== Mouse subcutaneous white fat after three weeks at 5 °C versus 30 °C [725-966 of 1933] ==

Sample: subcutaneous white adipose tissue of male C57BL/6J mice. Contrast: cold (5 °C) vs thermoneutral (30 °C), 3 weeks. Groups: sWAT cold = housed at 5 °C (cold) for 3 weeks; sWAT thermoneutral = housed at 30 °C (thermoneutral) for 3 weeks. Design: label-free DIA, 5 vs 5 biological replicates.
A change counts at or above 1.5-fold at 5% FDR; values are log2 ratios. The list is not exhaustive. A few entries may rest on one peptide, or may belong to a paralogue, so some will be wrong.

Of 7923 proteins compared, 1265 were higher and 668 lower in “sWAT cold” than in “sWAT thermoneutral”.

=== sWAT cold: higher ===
gene_name	protein_name	log2_ratio
Timm23	Mitochondrial import inner membrane translocase subunit Tim23	+1.7
Mrpl34	Large ribosomal subunit protein bL34m	+1.7
Aifm1	Apoptosis-inducing factor 1, mitochondrial	+1.7
Tbrg4	FAST kinase domain-containing protein 4	+1.7
Slc22a27	Solute carrier family 22 member 27	+1.7
Dmac2	Distal membrane-arm assembly complex protein 2	+1.7
Fdx2	Ferredoxin-2, mitochondrial	+1.7
Uqcc5	Ubiquinol-cytochrome c reductase complex assembly factor 5	+1.7
Tkt	Transketolase	+1.7
Uqcc6	Ubiquinol-cytochrome c reductase complex assembly factor 6	+1.7
Rtn4ip1	NAD(P)H oxidoreductase RTN4IP1, mitochondrial	+1.7
Agpat3	1-acyl-sn-glycerol-3-phosphate acyltransferase gamma	+1.6
Ugt1a1	UDP-glucuronosyltransferase 1A1	+1.6
Mid1ip1	Mid1-interacting protein 1	+1.6
Mrrf	Ribosome-recycling factor, mitochondrial	+1.6
Ak4	Adenylate kinase 4, mitochondrial	+1.6
Hsd17b12	Very-long-chain 3-oxoacyl-CoA reductase	+1.6
Ldhb	L-lactate dehydrogenase B chain	+1.6
Pigl	N-acetylglucosaminyl-phosphatidylinositol de-N-acetylase	+1.6
Tomm5	Mitochondrial import receptor subunit TOM5 homolog	+1.6
Lrpprc	Leucine-rich PPR motif-containing protein, mitochondrial	+1.6
Mrpl50	Large ribosomal subunit protein mL50	+1.6
Apof	Apolipoprotein F	+1.6
Smim12	Small integral membrane protein 12	+1.6
Bckdha	2-oxoisovalerate dehydrogenase subunit alpha, mitochondrial	+1.6
Immt	MICOS complex subunit Mic60	+1.6
Mrps35	Small ribosomal subunit protein mS35	+1.6
Isca1	Iron-sulfur cluster assembly 1 homolog, mitochondrial	+1.6
Mrps16	Small ribosomal subunit protein bS16m	+1.6
Tmem126b	Complex I assembly factor TMEM126B, mitochondrial	+1.6
Cxadr	Coxsackievirus and adenovirus receptor homolog	+1.6
Mrpl38	Large ribosomal subunit protein mL38	+1.6
Abhd11	sn-1-specific diacylglycerol lipase ABHD11	+1.6
Acot13	Acyl-coenzyme A thioesterase 13	+1.6
Echdc1	Ethylmalonyl-CoA decarboxylase	+1.6
Mt-Cyb	Cytochrome b	+1.6
Me3	NADP-dependent malic enzyme, mitochondrial	+1.6
Mrpl57	Large ribosomal subunit protein mL63	+1.6
Lyrm9	LYR motif-containing protein 9	+1.6
Lonp1	Lon protease homolog, mitochondrial	+1.6
Pygl	Glycogen phosphorylase, liver form	+1.6
Mrps18b	Small ribosomal subunit protein mS40	+1.6
Mrpl14	Large ribosomal subunit protein uL14m	+1.6
Slc27a1	Long-chain fatty acid transport protein 1	+1.6
Mrpl22	Large ribosomal subunit protein uL22m	+1.6
Fasn	Fatty acid synthase	+1.6
Tmem70	Transmembrane protein 70, mitochondrial	+1.6
Hspd1	60 kDa heat shock protein, mitochondrial	+1.6
Mtco1	Cytochrome c oxidase subunit 1	+1.6
Clybl	Citramalyl-CoA lyase, mitochondrial	+1.6
Cyp2a12	Cytochrome P450 2A12	+1.6
Asb13	Ankyrin repeat and SOCS box protein 13	+1.6
Mrps21	Small ribosomal subunit protein bS21m	+1.6
Slc25a22	Mitochondrial glutamate carrier 1	+1.6
Obp1a	Odorant-binding protein 1a	+1.6
Pomt2	Protein O-mannosyl-transferase 2	+1.6
Hibadh	3-hydroxyisobutyrate dehydrogenase, mitochondrial	+1.6
Mrps17	Small ribosomal subunit protein uS17m	+1.6
Mrpl28	Large ribosomal subunit protein bL28m	+1.6
Tmem138	Transmembrane protein 138	+1.6
Mrpl49	Large ribosomal subunit protein mL49	+1.6
Ptcd2	Pentatricopeptide repeat-containing protein 2, mitochondrial	+1.6
Fastkd2	FAST kinase domain-containing protein 2, mitochondrial	+1.6
Psph	Phosphoserine phosphatase	+1.6
Adck1	AarF domain-containing protein kinase 1	+1.6
Tmem135	Transmembrane protein 135	+1.6
Mrps22	Small ribosomal subunit protein mS22	+1.6
Ndufaf5	Arginine-hydroxylase NDUFAF5, mitochondrial	+1.6
Cnst	Consortin	+1.5
Mrps6	Small ribosomal subunit protein bS6m	+1.5
Noa1	Nitric oxide-associated protein 1	+1.5
Comtd1	Catechol O-methyltransferase domain-containing protein 1	+1.5
Notch3	Neurogenic locus notch homolog protein 3	+1.5
Acot2	Acyl-coenzyme A thioesterase 2, mitochondrial	+1.5
Mrpl53	Large ribosomal subunit protein mL53	+1.5
Lss	Lanosterol synthase	+1.5
Ndufaf1	Complex I intermediate-associated protein 30, mitochondrial	+1.5
Nat8l	N-acetylaspartate synthetase	+1.5
Oxa1l	Mitochondrial inner membrane protein OXA1L	+1.5
Mrps23	Small ribosomal subunit protein mS23	+1.5
Tm4sf1	Transmembrane 4 L6 family member 1	+1.5
Yars2	Tyrosine--tRNA ligase, mitochondrial	+1.5
Mrpl55	Large ribosomal subunit protein mL55	+1.5
Acad11	Acyl-CoA dehydrogenase family member 11	+1.5
Lyrm2	LYR motif-containing protein 2	+1.5
Grsf1	G-rich sequence factor 1	+1.5
Mrpl30	Large ribosomal subunit protein uL30m	+1.5
Isoc2b	Isochorismatase domain-containing protein 2B	+1.5
Ptcd3	Small ribosomal subunit protein mS39	+1.5
Mrpl40	Large ribosomal subunit protein mL40	+1.5
Xlr3c	X-linked lymphocyte-regulated protein 3C	+1.5
Gbe1	1,4-alpha-glucan-branching enzyme	+1.5
Mrpl39	Large ribosomal subunit protein mL39	+1.5
Mrps26	Small ribosomal subunit protein mS26	+1.5
Echs1	Enoyl-CoA hydratase, mitochondrial	+1.5
Aadac	Arylacetamide deacetylase	+1.5
Txn2	Thioredoxin, mitochondrial	+1.5
Mrpl37	Large ribosomal subunit protein mL37	+1.5
Smc5	Structural maintenance of chromosomes protein 5	+1.5
Fam162a	Protein FAM162A	+1.5
Mrps30	Large ribosomal subunit protein mL65	+1.5
Id1	DNA-binding protein inhibitor ID-1	+1.5
Mrps28	Small ribosomal subunit protein bS1m	+1.5
Snca/Sncb	Alpha-synuclein	+1.5
Mtarc1	Mitochondrial amidoxime-reducing component 1	+1.5
Nudt19	Acyl-coenzyme A diphosphatase NUDT19	+1.5
Micos13	MICOS complex subunit MIC13	+1.5
Mars2	Methionine--tRNA ligase, mitochondrial	+1.5
Fdps	Farnesyl pyrophosphate synthase	+1.5
Mrpl13	Large ribosomal subunit protein uL13m	+1.5
Tktl2	Transketolase-like protein 2	+1.5
Mrpl46	Large ribosomal subunit protein mL46	+1.5
Mrpl20	Large ribosomal subunit protein bL20m	+1.5
Mrpl3	Large ribosomal subunit protein uL3m	+1.5
Nfu1	NFU1 iron-sulfur cluster scaffold homolog, mitochondrial	+1.5
Miga2	Mitoguardin 2	+1.5
Sco1	Protein SCO1 homolog, mitochondrial	+1.5
Mrpl32	Large ribosomal subunit protein bL32m	+1.5
Mrpl23	Large ribosomal subunit protein uL23m	+1.5
Mrps27	Small ribosomal subunit protein mS27	+1.5
Cmc1	COX assembly mitochondrial protein homolog	+1.5

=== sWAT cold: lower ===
gene_name	protein_name	log2_ratio
Rarres2	Retinoic acid receptor responder protein 2	-0.7
Tma7	Translation machinery-associated protein 7	-0.7
Inmt	Indolethylamine N-methyltransferase	-0.7
Castor1	Cytosolic arginine sensor for mTORC1 subunit 1	-0.7
Cnn2	Calponin-2	-0.7
Pdlim4	PDZ and LIM domain protein 4	-0.7
Hmgn2	Non-histone chromosomal protein HMG-17	-0.7
Capg	Macrophage-capping protein	-0.7
Gltp	Glycolipid transfer protein	-0.7
Esyt1	Extended synaptotagmin-1	-0.7
Fgb	Fibrinogen beta chain	-0.7
Kdm1b	Lysine-specific histone demethylase 1B	-0.7
Sash3	SAM and SH3 domain-containing protein 3	-0.7
Prps1	Ribose-phosphate pyrophosphokinase 1	-0.7
Poglut3	Protein O-glucosyltransferase 3	-0.7
Cbx5	Chromobox protein homolog 5	-0.7
Trmt1l	tRNA (guanine(27)-N(2))-dimethyltransferase	-0.7
Mmp2	72 kDa type IV collagenase	-0.7
Mcpt4	Mast cell protease 4	-0.7
Mbd1	Methyl-CpG-binding domain protein 1	-0.7
P01796	Ig heavy chain V-III region A4	-0.7
Hexb	Beta-hexosaminidase subunit beta	-0.7
Trim28	Transcription intermediary factor 1-beta	-0.7
Ppm1h	Protein phosphatase 1H	-0.7
Lbh	Protein LBH	-0.7
Iigp1	Interferon-inducible GTPase 1	-0.7
Gvin1	Interferon-induced very large GTPase 1	-0.7
Slfn1	Schlafen family member 1	-0.7
Uap1l1/Uap1	UDP-N-acetylhexosamine pyrophosphorylase-like protein 1	-0.7
Pgm3	Phosphoacetylglucosamine mutase	-0.7
Rcc2	Protein RCC2	-0.7
Hk3	Hexokinase-3	-0.7
Itih3	Inter-alpha-trypsin inhibitor heavy chain H3	-0.7
Abca8b	ABC-type organic anion transporter ABCA8B	-0.7
Smad5	Mothers against decapentaplegic homolog 5	-0.7
Wdr90	WD repeat-containing protein 90	-0.7
C1s1	Complement C1s-1 subcomponent	-0.7
Ptprj	Receptor-type tyrosine-protein phosphatase eta	-0.7
Sdf2l1	Stromal cell-derived factor 2-like protein 1	-0.7
Fermt3	Fermitin family homolog 3	-0.7
Ccm2	Cerebral cavernous malformations protein 2 homolog	-0.7
Gnai2	Guanine nucleotide-binding protein G(i) subunit alpha-2	-0.7
Arrb2	Beta-arrestin-2	-0.7
Gnai1/Gnai2/Gnao1/…	Guanine nucleotide-binding protein G(i) subunit alpha-1	-0.7
Limd2/Lima1	LIM domain-containing protein 2	-0.7
Chmp1b2	Charged multivesicular body protein 1B2	-0.7
Aim2	Interferon-inducible protein AIM2	-0.7
Prkcd	Protein kinase C delta type	-0.7
Unc93b1	Protein unc-93 homolog B1	-0.7
Celf2	CUGBP Elav-like family member 2	-0.7
Rasgrp2	RAS guanyl-releasing protein 2	-0.7
Ppp1r13b	Apoptosis-stimulating of p53 protein 1	-0.7
Smap2	Stromal membrane-associated protein 2	-0.7
Cmtm7	CKLF-like MARVEL transmembrane domain-containing protein 7	-0.7
Pafah1b3	Platelet-activating factor acetylhydrolase IB subunit alpha1	-0.7
Hist1h2af/H2ac15	Histone H2A type 1-F	-0.7
Nab1/Nab2	NGFI-A-binding protein 1	-0.7
Smpdl3b	Acid sphingomyelinase-like phosphodiesterase 3b	-0.7
Hivep2	Transcription factor HIVEP2	-0.7
Chlsn	Cholesin	-0.7
Fgd3	FYVE, RhoGEF and PH domain-containing protein 3	-0.7
Oard1	ADP-ribose glycohydrolase OARD1	-0.7
Apaf1	Apoptotic protease-activating factor 1	-0.7
Filip1	Filamin-A-interacting protein 1	-0.7
Nudt16l1	Tudor-interacting repair regulator protein	-0.7
Plch1	1-phosphatidylinositol 4,5-bisphosphate phosphodiesterase eta-1	-0.7
Eml4	Echinoderm microtubule-associated protein-like 4	-0.7
Ifi203/Ifi204/Pyhin1	Interferon-activable protein 203	-0.7
Chd8	Chromodomain-helicase-DNA-binding protein 8	-0.7
Exosc5	Exosome complex component RRP46	-0.7
Psmb9	Proteasome subunit beta type-9	-0.7
Srsf7	Serine/arginine-rich splicing factor 7	-0.7
Eed	Polycomb protein EED	-0.7
Plek	Pleckstrin	-0.7
Ncf1	Neutrophil cytosol factor 1	-0.7
Thbd	Thrombomodulin	-0.7
Tor3a	Torsin-3A	-0.7
Tifa	TRAF-interacting protein with FHA domain-containing protein A	-0.7
Ttc7a	Tetratricopeptide repeat protein 7A	-0.7
Kctd12	BTB/POZ domain-containing protein KCTD12	-0.7
Pml	Protein PML	-0.7
Klkb1	Plasma kallikrein	-0.7
Col14a1	Collagen alpha-1(XIV) chain	-0.7
Ncf4	Neutrophil cytosol factor 4	-0.7
C3	Complement C3	-0.7
Renbp	N-acylglucosamine 2-epimerase	-0.7
Bub3	Mitotic checkpoint protein BUB3	-0.7
Gbp1/Gbp2	Guanylate-binding protein 1	-0.7
Rad21	Double-strand-break repair protein rad21 homolog	-0.7
Rrad	GTP-binding protein RAD	-0.7
Skint1	Selection and upkeep of intraepithelial T-cells protein 1	-0.7
Xrcc6	X-ray repair cross-complementing protein 6	-0.7
Cryl1	Lambda-crystallin homolog	-0.7
Fut11	GDP-fucose protein O-fucosyltransferase 4	-0.7
Rab32	Ras-related protein Rab-32	-0.7
Fv4	Retrovirus-related Env polyprotein from Fv-4 locus	-0.7
Sult1a1	Sulfotransferase 1A1	-0.7
Nbn	Nibrin	-0.7
Cep250	Centrosome-associated protein CEP250	-0.7
Ago1	Protein argonaute-1	-0.7
Ercc1	DNA excision repair protein ERCC-1	-0.7
Crocc	Rootletin	-0.7
Ag2	Uncharacterized protein C11orf96 homolog	-0.7
Polr2a	DNA-directed RNA polymerase II subunit RPB1	-0.7
Lamc1	Laminin subunit gamma-1	-0.7
Pgap1	GPI inositol-deacylase	-0.7
Prkca/Prkcb	Protein kinase C alpha type	-0.7
Col6a2	Collagen alpha-2(VI) chain	-0.7
H2-Q8	H-2 class I histocompatibility antigen, Q8 alpha chain	-0.7
Pcid2	PCI domain-containing protein 2	-0.7
Ten1	CST complex subunit TEN1	-0.7
Pold1	DNA polymerase delta catalytic subunit	-0.7
Lamb1	Laminin subunit beta-1	-0.7
Hdac1/Hdac2	Histone deacetylase 1	-0.7
Ctsk	Cathepsin K	-0.7
Map3k3	Mitogen-activated protein kinase kinase kinase 3	-0.7
Clec12a	C-type lectin domain family 12 member A	-0.7
Npm3	Nucleoplasmin-3	-0.7
Yeats4	YEATS domain-containing protein 4	-0.7
Trmt2a	tRNA (uracil-5-)-methyltransferase homolog A	-0.7
Dpf2	Zinc finger protein ubi-d4	-0.7